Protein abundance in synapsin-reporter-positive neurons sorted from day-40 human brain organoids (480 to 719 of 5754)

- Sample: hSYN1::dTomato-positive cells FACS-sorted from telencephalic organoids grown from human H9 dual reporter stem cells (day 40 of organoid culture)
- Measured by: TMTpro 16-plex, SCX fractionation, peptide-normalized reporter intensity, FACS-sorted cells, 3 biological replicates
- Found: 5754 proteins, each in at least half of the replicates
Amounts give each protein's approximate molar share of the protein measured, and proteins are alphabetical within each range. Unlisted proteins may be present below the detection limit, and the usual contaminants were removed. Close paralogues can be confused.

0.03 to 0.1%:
{"symbol": "ABRACL", "accession": "Q9P1F3", "protein": "Costars family protein ABRACL"}
{"symbol": "ACP1", "accession": "P24666", "protein": "Low molecular weight phosphotyrosine protein phosphatase"}
{"symbol": "ACYP1", "accession": "P07311", "protein": "Acylphosphatase-1"}
{"symbol": "ADD1", "accession": "P35611", "protein": "Alpha-adducin"}
{"symbol": "AK3", "accession": "Q9UIJ7", "protein": "GTP:AMP phosphotransferase AK3, mitochondrial"}
{"symbol": "ALDH2", "accession": "P05091", "protein": "Aldehyde dehydrogenase, mitochondrial"}
{"symbol": "ALDH9A1", "accession": "P49189", "protein": "4-trimethylaminobutyraldehyde dehydrogenase"}
{"symbol": "ANP32B", "accession": "Q92688", "protein": "Acidic leucine-rich nuclear phosphoprotein 32 family member B"}
{"symbol": "APMAP", "accession": "Q9HDC9", "protein": "Adipocyte plasma membrane-associated protein"}
{"symbol": "ARCN1", "accession": "P48444", "protein": "Coatomer subunit delta"}
{"symbol": "ARGLU1", "accession": "Q9NWB6", "protein": "Arginine and glutamate-rich protein 1"}
{"symbol": "ARL3", "accession": "P36405", "protein": "ADP-ribosylation factor-like protein 3"}
{"symbol": "ARPC3", "accession": "O15145", "protein": "Actin-related protein 2/3 complex subunit 3"}
{"symbol": "ASAH1", "accession": "Q13510", "protein": "Acid ceramidase"}
{"symbol": "ATAT1", "accession": "Q5SQI0", "protein": "Alpha-tubulin N-acetyltransferase 1"}
{"symbol": "ATP2A2", "accession": "P16615", "protein": "Sarcoplasmic/endoplasmic reticulum calcium ATPase 2"}
{"symbol": "ATP5MF", "accession": "P56134", "protein": "ATP synthase F(0) complex subunit f, mitochondrial"}
{"symbol": "ATP5MJ", "accession": "P56378", "protein": "ATP synthase F(0) complex subunit j, mitochondrial"}
{"symbol": "ATP5PD", "accession": "O75947", "protein": "ATP synthase peripheral stalk subunit d, mitochondrial"}
{"symbol": "ATP6V1E1", "accession": "P36543", "protein": "V-type proton ATPase subunit E 1"}
{"symbol": "BACC1", "accession": "Q8IXM2", "protein": "BPTF-associated chromatin complex component 1"}
{"symbol": "BOLA2", "accession": "Q9H3K6", "protein": "BolA-like protein 2"}
{"symbol": "CALB2", "accession": "P22676", "protein": "Calretinin"}
{"symbol": "CAP1", "accession": "Q01518", "protein": "Adenylyl cyclase-associated protein 1"}
{"symbol": "CAPZA1", "accession": "P52907", "protein": "F-actin-capping protein subunit alpha-1"}
{"symbol": "CAPZA2", "accession": "P47755", "protein": "F-actin-capping protein subunit alpha-2"}
{"symbol": "CASP3", "accession": "P42574", "protein": "Caspase-3"}
{"symbol": "CCAR2", "accession": "Q8N163", "protein": "Cell cycle and apoptosis regulator protein 2"}
{"symbol": "CCDC124", "accession": "Q96CT7", "protein": "Coiled-coil domain-containing protein 124"}
{"symbol": "CDC37", "accession": "Q16543", "protein": "Hsp90 co-chaperone Cdc37"}
{"symbol": "CDC42", "accession": "P60953", "protein": "Cell division control protein 42 homolog"}
{"symbol": "CHMP1A", "accession": "Q9HD42", "protein": "Charged multivesicular body protein 1a"}
{"symbol": "CHMP5", "accession": "Q9NZZ3", "protein": "Charged multivesicular body protein 5"}
{"symbol": "CLIC1", "accession": "O00299", "protein": "Chloride intracellular channel protein 1"}
{"symbol": "CLIC4", "accession": "Q9Y696", "protein": "Chloride intracellular channel protein 4"}
{"symbol": "CMPK1", "accession": "P30085", "protein": "UMP-CMP kinase"}
{"symbol": "CNDP2", "accession": "Q96KP4", "protein": "Cytosolic non-specific dipeptidase"}
{"symbol": "COTL1", "accession": "Q14019", "protein": "Coactosin-like protein"}
{"symbol": "COX5B", "accession": "P10606", "protein": "Cytochrome c oxidase subunit 5B, mitochondrial"}
{"symbol": "COX6B1", "accession": "P14854", "protein": "Cytochrome c oxidase subunit 6B1"}
{"symbol": "COX7A2L", "accession": "O14548", "protein": "Cytochrome c oxidase subunit 7A2-like, mitochondrial"}
{"symbol": "CPSF6", "accession": "Q16630", "protein": "Cleavage and polyadenylation specificity factor subunit 6"}
{"symbol": "CRKL", "accession": "P46109", "protein": "Crk-like protein"}
{"symbol": "CSNK2A2", "accession": "P19784", "protein": "Casein kinase II subunit alpha'"}
{"symbol": "CTNNBIP1", "accession": "Q9NSA3", "protein": "Beta-catenin-interacting protein 1"}
{"symbol": "CTNNBL1", "accession": "Q8WYA6", "protein": "Beta-catenin-like protein 1"}
{"symbol": "CYB5R3", "accession": "P00387", "protein": "NADH-cytochrome b5 reductase 3"}
{"symbol": "DARS1", "accession": "P14868", "protein": "Aspartate--tRNA ligase, cytoplasmic"}
{"symbol": "DCLK1", "accession": "O15075", "protein": "Serine/threonine-protein kinase DCLK1"}
{"symbol": "DCTN1", "accession": "Q14203", "protein": "Dynactin subunit 1"}
{"symbol": "DCTN6", "accession": "O00399", "protein": "Dynactin subunit 6"}
{"symbol": "DDB1", "accession": "Q16531", "protein": "DNA damage-binding protein 1"}
{"symbol": "DDX39B", "accession": "Q13838", "protein": "Spliceosome RNA helicase DDX39B"}
{"symbol": "DDX3X", "accession": "O00571", "protein": "ATP-dependent RNA helicase DDX3X"}
{"symbol": "DNAJA1", "accession": "P31689", "protein": "DnaJ homolog subfamily A member 1"}
{"symbol": "DNAJC8", "accession": "O75937", "protein": "DnaJ homolog subfamily C member 8"}
{"symbol": "DTD1", "accession": "Q8TEA8", "protein": "D-aminoacyl-tRNA deacylase 1"}
{"symbol": "DYNLL2", "accession": "Q96FJ2", "protein": "Dynein light chain 2, cytoplasmic"}
{"symbol": "ECH1", "accession": "Q13011", "protein": "Delta(3,5)-Delta(2,4)-dienoyl-CoA isomerase, mitochondrial"}
{"symbol": "ECHS1", "accession": "P30084", "protein": "Enoyl-CoA hydratase, mitochondrial"}
{"symbol": "EEF1B2", "accession": "P24534", "protein": "Elongation factor 1-beta"}
{"symbol": "EEF1D", "accession": "P29692", "protein": "Elongation factor 1-delta"}
{"symbol": "EFTUD2", "accession": "Q15029", "protein": "116 kDa U5 small nuclear ribonucleoprotein component"}
{"symbol": "EIF1AX", "accession": "P47813", "protein": "Eukaryotic translation initiation factor 1A, X-chromosomal"}
{"symbol": "EIF2S2", "accession": "P20042", "protein": "Eukaryotic translation initiation factor 2 subunit 2"}
{"symbol": "EIF3A", "accession": "Q14152", "protein": "Eukaryotic translation initiation factor 3 subunit A"}
{"symbol": "EIF3C", "accession": "Q99613", "protein": "Eukaryotic translation initiation factor 3 subunit C"}
{"symbol": "EIF4H", "accession": "Q15056", "protein": "Eukaryotic translation initiation factor 4H"}
{"symbol": "ERP44", "accession": "Q9BS26", "protein": "Endoplasmic reticulum resident protein 44"}
{"symbol": "ETFB", "accession": "P38117", "protein": "Electron transfer flavoprotein subunit beta"}
{"symbol": "EZR", "accession": "P15311", "protein": "Ezrin"}
{"symbol": "FAM107B", "accession": "Q9H098", "protein": "Protein FAM107B"}
{"symbol": "FARSB", "accession": "Q9NSD9", "protein": "Phenylalanine--tRNA ligase beta subunit"}
{"symbol": "FDPS", "accession": "P14324", "protein": "Farnesyl pyrophosphate synthase"}
{"symbol": "FTH1", "accession": "P02794", "protein": "Ferritin heavy chain"}
{"symbol": "G3BP2", "accession": "Q9UN86", "protein": "Ras GTPase-activating protein-binding protein 2"}
{"symbol": "GPS1", "accession": "Q13098", "protein": "COP9 signalosome complex subunit 1"}
{"symbol": "GPX1", "accession": "P07203", "protein": "Glutathione peroxidase 1"}
{"symbol": "GSTM3", "accession": "P21266", "protein": "Glutathione S-transferase Mu 3"}
{"symbol": "GTF2I", "accession": "P78347", "protein": "General transcription factor II-I"}
{"symbol": "H2AX", "accession": "P16104", "protein": "Histone H2AX"}
{"symbol": "HADH", "accession": "Q16836", "protein": "Hydroxyacyl-coenzyme A dehydrogenase, mitochondrial"}
{"symbol": "HAGH", "accession": "Q16775", "protein": "Hydroxyacylglutathione hydrolase, mitochondrial"}
{"symbol": "HIKESHI", "accession": "Q53FT3", "protein": "Protein Hikeshi"}
{"symbol": "HINT1", "accession": "P49773", "protein": "Adenosine 5'-monophosphoramidase HINT1"}
{"symbol": "HK1", "accession": "P19367", "protein": "Hexokinase-1"}
{"symbol": "HMGN5", "accession": "P82970", "protein": "High mobility group nucleosome-binding domain-containing protein 5"}
{"symbol": "HMOX2", "accession": "P30519", "protein": "Heme oxygenase 2"}
{"symbol": "HNRNPH2", "accession": "P55795", "protein": "Heterogeneous nuclear ribonucleoprotein H2"}
{"symbol": "HNRNPUL1", "accession": "Q9BUJ2", "protein": "Heterogeneous nuclear ribonucleoprotein U-like protein 1"}
{"symbol": "HSD17B10", "accession": "Q99714", "protein": "3-hydroxyacyl-CoA dehydrogenase type-2"}
{"symbol": "HSDL1", "accession": "Q3SXM5", "protein": "Inactive hydroxysteroid dehydrogenase-like protein 1"}
{"symbol": "HYOU1", "accession": "Q9Y4L1", "protein": "Hypoxia up-regulated protein 1"}
{"symbol": "IDI1", "accession": "Q13907", "protein": "Isopentenyl-diphosphate Delta-isomerase 1"}
{"symbol": "IGF2BP2", "accession": "Q9Y6M1", "protein": "Insulin-like growth factor 2 mRNA-binding protein 2"}
{"symbol": "IGF2BP3", "accession": "O00425", "protein": "Insulin-like growth factor 2 mRNA-binding protein 3"}
{"symbol": "INIP", "accession": "Q9NRY2", "protein": "SOSS complex subunit C"}
{"symbol": "IRGQ", "accession": "Q8WZA9", "protein": "Immunity-related GTPase family Q protein"}
{"symbol": "IST1", "accession": "P53990", "protein": "IST1 homolog"}
{"symbol": "KARS1", "accession": "Q15046", "protein": "Lysine--tRNA ligase"}
{"symbol": "KHDRBS3", "accession": "O75525", "protein": "KH domain-containing, RNA-binding, signal transduction-associated protein 3"}
{"symbol": "KPNB1", "accession": "Q14974", "protein": "Importin subunit beta-1"}
{"symbol": "LRRC47", "accession": "Q8N1G4", "protein": "Leucine-rich repeat-containing protein 47"}
{"symbol": "LRRC59", "accession": "Q96AG4", "protein": "Leucine-rich repeat-containing protein 59"}
{"symbol": "LSM4", "accession": "Q9Y4Z0", "protein": "U6 snRNA-associated Sm-like protein LSm4"}
{"symbol": "LUC7L3", "accession": "O95232", "protein": "Luc7-like protein 3"}
{"symbol": "MAT2A", "accession": "P31153", "protein": "S-adenosylmethionine synthase isoform type-2"}
{"symbol": "MECP2", "accession": "P51608", "protein": "Methyl-CpG-binding protein 2"}
{"symbol": "MRPL12", "accession": "P52815", "protein": "Large ribosomal subunit protein bL12m"}
{"symbol": "MTDH", "accession": "Q86UE4", "protein": "Protein LYRIC"}
{"symbol": "MTURN", "accession": "Q8N3F0", "protein": "Maturin"}
{"symbol": "MTX2", "accession": "O75431", "protein": "Metaxin-2"}
{"symbol": "NAP1L1", "accession": "P55209", "protein": "Nucleosome assembly protein 1-like 1"}
{"symbol": "NAPA", "accession": "P54920", "protein": "Alpha-soluble NSF attachment protein"}
{"symbol": "NAPB", "accession": "Q9H115", "protein": "Beta-soluble NSF attachment protein"}
{"symbol": "NARS1", "accession": "O43776", "protein": "Asparagine--tRNA ligase, cytoplasmic"}
{"symbol": "NASP", "accession": "P49321", "protein": "Nuclear autoantigenic sperm protein"}
{"symbol": "NCBP2", "accession": "P52298", "protein": "Nuclear cap-binding protein subunit 2"}
{"symbol": "NCOA5", "accession": "Q9HCD5", "protein": "Nuclear receptor coactivator 5"}
{"symbol": "NDUFA2", "accession": "O43678", "protein": "NADH dehydrogenase [ubiquinone] 1 alpha subcomplex subunit 2"}
{"symbol": "NDUFA4", "accession": "O00483", "protein": "Cytochrome c oxidase subunit NDUFA4"}
{"symbol": "NDUFA5", "accession": "Q16718", "protein": "NADH dehydrogenase [ubiquinone] 1 alpha subcomplex subunit 5"}
{"symbol": "NDUFB1", "accession": "O75438", "protein": "NADH dehydrogenase [ubiquinone] 1 beta subcomplex subunit 1"}
{"symbol": "NDUFB4", "accession": "O95168", "protein": "NADH dehydrogenase [ubiquinone] 1 beta subcomplex subunit 4"}
{"symbol": "NDUFB7", "accession": "P17568", "protein": "NADH dehydrogenase [ubiquinone] 1 beta subcomplex subunit 7"}
{"symbol": "NDUFS5", "accession": "O43920", "protein": "NADH dehydrogenase [ubiquinone] iron-sulfur protein 5"}
{"symbol": "NNT", "accession": "Q13423", "protein": "NAD(P) transhydrogenase, mitochondrial"}
{"symbol": "NOP56", "accession": "O00567", "protein": "Nucleolar protein 56"}
{"symbol": "NOP58", "accession": "Q9Y2X3", "protein": "Nucleolar protein 58"}
{"symbol": "NOVA1", "accession": "P51513", "protein": "RNA-binding protein Nova-1"}
{"symbol": "NPEPPS", "accession": "P55786", "protein": "Puromycin-sensitive aminopeptidase"}
{"symbol": "NSDHL", "accession": "Q15738", "protein": "Sterol-4-alpha-carboxylate 3-dehydrogenase, decarboxylating"}
{"symbol": "NSF", "accession": "P46459", "protein": "Vesicle-fusing ATPase"}
{"symbol": "NUDT21", "accession": "O43809", "protein": "Cleavage and polyadenylation specificity factor subunit 5"}
{"symbol": "NUDT3", "accession": "O95989", "protein": "Diphosphoinositol polyphosphate phosphohydrolase 1"}
{"symbol": "NUMA1", "accession": "Q14980", "protein": "Nuclear mitotic apparatus protein 1"}
{"symbol": "OLA1", "accession": "Q9NTK5", "protein": "Obg-like ATPase 1"}
{"symbol": "PABPN1", "accession": "Q86U42", "protein": "Polyadenylate-binding protein 2"}
{"symbol": "PAFAH1B2", "accession": "P68402", "protein": "Platelet-activating factor acetylhydrolase IB subunit alpha2"}
{"symbol": "PAICS", "accession": "P22234", "protein": "Bifunctional phosphoribosylaminoimidazole carboxylase/phosphoribosylaminoimidazole succinocarboxamide synthetase"}
{"symbol": "PAK2", "accession": "Q13177", "protein": "Serine/threonine-protein kinase PAK 2"}
{"symbol": "PCBP2", "accession": "Q15366", "protein": "Poly(rC)-binding protein 2"}
{"symbol": "PDCD5", "accession": "O14737", "protein": "Programmed cell death protein 5"}
{"symbol": "PDHA1", "accession": "P08559", "protein": "Pyruvate dehydrogenase E1 component subunit alpha, somatic form, mitochondrial"}
{"symbol": "PDHB", "accession": "P11177", "protein": "Pyruvate dehydrogenase E1 component subunit beta, mitochondrial"}
{"symbol": "PFDN1", "accession": "O60925", "protein": "Prefoldin subunit 1"}
{"symbol": "PFDN2", "accession": "Q9UHV9", "protein": "Prefoldin subunit 2"}
{"symbol": "PFDN4", "accession": "Q9NQP4", "protein": "Prefoldin subunit 4"}
{"symbol": "PFKM", "accession": "P08237", "protein": "ATP-dependent 6-phosphofructokinase, muscle type"}
{"symbol": "PGM2L1", "accession": "Q6PCE3", "protein": "Glucose 1,6-bisphosphate synthase"}
{"symbol": "PHGDH", "accession": "O43175", "protein": "D-3-phosphoglycerate dehydrogenase"}
{"symbol": "PIN1", "accession": "Q13526", "protein": "Peptidyl-prolyl cis-trans isomerase NIMA-interacting 1"}
{"symbol": "PNN", "accession": "Q9H307", "protein": "Pinin"}
{"symbol": "PPME1", "accession": "Q9Y570", "protein": "Protein phosphatase methylesterase 1"}
{"symbol": "PPP2R1A", "accession": "P30153", "protein": "Serine/threonine-protein phosphatase 2A 65 kDa regulatory subunit A alpha isoform"}
{"symbol": "PQBP1", "accession": "O60828", "protein": "Polyglutamine-binding protein 1"}
{"symbol": "PRKDC", "accession": "P78527", "protein": "DNA-dependent protein kinase catalytic subunit"}
{"symbol": "PRKRA", "accession": "O75569", "protein": "Interferon-inducible double-stranded RNA-dependent protein kinase activator A"}
{"symbol": "PRPF8", "accession": "Q6P2Q9", "protein": "Pre-mRNA-processing-splicing factor 8"}
{"symbol": "PRXL2A", "accession": "Q9BRX8", "protein": "Peroxiredoxin-like 2A"}
{"symbol": "PSMA2", "accession": "P25787", "protein": "Proteasome subunit alpha type-2"}
{"symbol": "PSMB4", "accession": "P28070", "protein": "Proteasome subunit beta type-4"}
{"symbol": "PSMB6", "accession": "P28072", "protein": "Proteasome subunit beta type-6"}
{"symbol": "PSMC1", "accession": "P62191", "protein": "26S proteasome regulatory subunit 4"}
{"symbol": "PSMC4", "accession": "P43686", "protein": "26S proteasome regulatory subunit 6B"}
{"symbol": "PSMD1", "accession": "Q99460", "protein": "26S proteasome non-ATPase regulatory subunit 1"}
{"symbol": "PSMD11", "accession": "O00231", "protein": "26S proteasome non-ATPase regulatory subunit 11"}
{"symbol": "PSMD2", "accession": "Q13200", "protein": "26S proteasome non-ATPase regulatory subunit 2"}
{"symbol": "PSME1", "accession": "Q06323", "protein": "Proteasome activator complex subunit 1"}
{"symbol": "PTBP1", "accession": "P26599", "protein": "Polypyrimidine tract-binding protein 1"}
{"symbol": "PTBP2", "accession": "Q9UKA9", "protein": "Polypyrimidine tract-binding protein 2"}
{"symbol": "PUF60", "accession": "Q9UHX1", "protein": "Poly(U)-binding-splicing factor PUF60"}
{"symbol": "PYGB", "accession": "P11216", "protein": "Glycogen phosphorylase, brain form"}
{"symbol": "RAB18", "accession": "Q9NP72", "protein": "Ras-related protein Rab-18"}
{"symbol": "RAB2A", "accession": "P61019", "protein": "Ras-related protein Rab-2A"}
{"symbol": "RAD23B", "accession": "P54727", "protein": "UV excision repair protein RAD23 homolog B"}
{"symbol": "RANBP3", "accession": "Q9H6Z4", "protein": "Ran-binding protein 3"}
{"symbol": "RARS1", "accession": "P54136", "protein": "Arginine--tRNA ligase, cytoplasmic"}
{"symbol": "RBBP4", "accession": "Q09028", "protein": "Histone-binding protein RBBP4"}
{"symbol": "RBM25", "accession": "P49756", "protein": "RNA-binding protein 25"}
{"symbol": "RBM39", "accession": "Q14498", "protein": "RNA-binding protein 39"}
{"symbol": "REEP5", "accession": "Q00765", "protein": "Receptor expression-enhancing protein 5"}
{"symbol": "RNMT", "accession": "O43148", "protein": "mRNA cap guanine-N(7) methyltransferase"}
{"symbol": "RPL23", "accession": "P62829", "protein": "Large ribosomal subunit protein uL14"}
{"symbol": "SAFB", "accession": "Q15424", "protein": "Scaffold attachment factor B1"}
{"symbol": "SAP18", "accession": "O00422", "protein": "Histone deacetylase complex subunit SAP18"}
{"symbol": "SEC13", "accession": "P55735", "protein": "Protein SEC13 homolog"}
{"symbol": "SELENOH", "accession": "Q8IZQ5", "protein": "Selenoprotein H"}
{"symbol": "SEPTIN5", "accession": "Q99719", "protein": "Septin-5"}
{"symbol": "SF3A3", "accession": "Q12874", "protein": "Splicing factor 3A subunit 3"}
{"symbol": "SF3B1", "accession": "O75533", "protein": "Splicing factor 3B subunit 1"}
{"symbol": "SF3B3", "accession": "Q15393", "protein": "Splicing factor 3B subunit 3"}
{"symbol": "SH3BGRL", "accession": "O75368", "protein": "Adapter SH3BGRL"}
{"symbol": "SLC25A1", "accession": "P53007", "protein": "Tricarboxylate transport protein, mitochondrial"}
{"symbol": "SLIRP", "accession": "Q9GZT3", "protein": "SRA stem-loop-interacting RNA-binding protein, mitochondrial"}
{"symbol": "SLTM", "accession": "Q9NWH9", "protein": "SAFB-like transcription modulator"}
{"symbol": "SMARCA5", "accession": "O60264", "protein": "SWI/SNF-related matrix-associated actin-dependent regulator of chromatin subfamily A member 5"}
{"symbol": "SMARCC2", "accession": "Q8TAQ2", "protein": "SWI/SNF complex subunit SMARCC2"}
{"symbol": "SMC1A", "accession": "Q14683", "protein": "Structural maintenance of chromosomes protein 1A"}
{"symbol": "SMC3", "accession": "Q9UQE7", "protein": "Structural maintenance of chromosomes protein 3"}
{"symbol": "SNAP91", "accession": "O60641", "protein": "Clathrin coat assembly protein AP180"}
{"symbol": "SNRNP40", "accession": "Q96DI7", "protein": "U5 small nuclear ribonucleoprotein 40 kDa protein"}
{"symbol": "SNRPB2", "accession": "P08579", "protein": "U2 small nuclear ribonucleoprotein B''"}
{"symbol": "SPCS3", "accession": "P61009", "protein": "Signal peptidase complex subunit 3"}
{"symbol": "SREK1", "accession": "Q8WXA9", "protein": "Splicing regulatory glutamine/lysine-rich protein 1"}
{"symbol": "SRI", "accession": "P30626", "protein": "Sorcin"}
{"symbol": "SRRT", "accession": "Q9BXP5", "protein": "Serrate RNA effector molecule homolog"}
{"symbol": "SRSF11", "accession": "Q05519", "protein": "Serine/arginine-rich splicing factor 11"}
{"symbol": "STRAP", "accession": "Q9Y3F4", "protein": "Serine-threonine kinase receptor-associated protein"}
{"symbol": "STXBP1", "accession": "P61764", "protein": "Syntaxin-binding protein 1"}
{"symbol": "SUCLA2", "accession": "Q9P2R7", "protein": "Succinate--CoA ligase [ADP-forming] subunit beta, mitochondrial"}
{"symbol": "SUCLG1", "accession": "P53597", "protein": "Succinate--CoA ligase [ADP/GDP-forming] subunit alpha, mitochondrial"}
{"symbol": "SUGP2", "accession": "Q8IX01", "protein": "SURP and G-patch domain-containing protein 2"}
{"symbol": "SUMO3", "accession": "P55854", "protein": "Small ubiquitin-related modifier 3"}
{"symbol": "SUPT16H", "accession": "Q9Y5B9", "protein": "FACT complex subunit SPT16"}
{"symbol": "TCEA1", "accession": "P23193", "protein": "Transcription elongation factor A protein 1"}
{"symbol": "TCERG1", "accession": "O14776", "protein": "Transcription elongation regulator 1"}
{"symbol": "TERF2IP", "accession": "Q9NYB0", "protein": "Telomeric repeat-binding factor 2-interacting protein 1"}
{"symbol": "THUMPD1", "accession": "Q9NXG2", "protein": "THUMP domain-containing protein 1"}
{"symbol": "TIMM13", "accession": "Q9Y5L4", "protein": "Mitochondrial import inner membrane translocase subunit Tim13"}
{"symbol": "TIMM9", "accession": "Q9Y5J7", "protein": "Mitochondrial import inner membrane translocase subunit Tim9"}
{"symbol": "TMOD2", "accession": "Q9NZR1", "protein": "Tropomodulin-2"}
{"symbol": "TMPO", "accession": "P42166", "protein": "Lamina-associated polypeptide 2, isoform alpha"}
{"symbol": "TOP1", "accession": "P11387", "protein": "DNA topoisomerase 1"}
{"symbol": "TP53BP1", "accession": "Q12888", "protein": "TP53-binding protein 1"}
{"symbol": "TP53I11", "accession": "O14683", "protein": "Tumor protein p53-inducible protein 11"}
{"symbol": "TRA2A", "accession": "Q13595", "protein": "Transformer-2 protein homolog alpha"}
{"symbol": "TSN", "accession": "Q15631", "protein": "Translin"}
{"symbol": "TSNAX", "accession": "Q99598", "protein": "Translin-associated protein X"}
{"symbol": "TXNL1", "accession": "O43396", "protein": "Thioredoxin-like protein 1"}
{"symbol": "UBE2L3", "accession": "P68036", "protein": "Ubiquitin-conjugating enzyme E2 L3"}
{"symbol": "UBE2V2", "accession": "Q15819", "protein": "Ubiquitin-conjugating enzyme E2 variant 2"}
{"symbol": "UBTF", "accession": "P17480", "protein": "Nucleolar transcription factor 1"}
{"symbol": "UFC1", "accession": "Q9Y3C8", "protein": "Ubiquitin-fold modifier-conjugating enzyme 1"}
{"symbol": "USP7", "accession": "Q93009", "protein": "Ubiquitin carboxyl-terminal hydrolase 7"}
{"symbol": "VAT1", "accession": "Q99536", "protein": "Synaptic vesicle membrane protein VAT-1 homolog"}
{"symbol": "VBP1", "accession": "P61758", "protein": "Prefoldin subunit 3"}
{"symbol": "ZNF428", "accession": "Q96B54", "protein": "Zinc finger protein 428"}
{"symbol": "ZNF512", "accession": "Q96ME7", "protein": "Zinc finger protein 512"}
{"symbol": "ZRANB2", "accession": "O95218", "protein": "Zinc finger Ran-binding domain-containing protein 2"}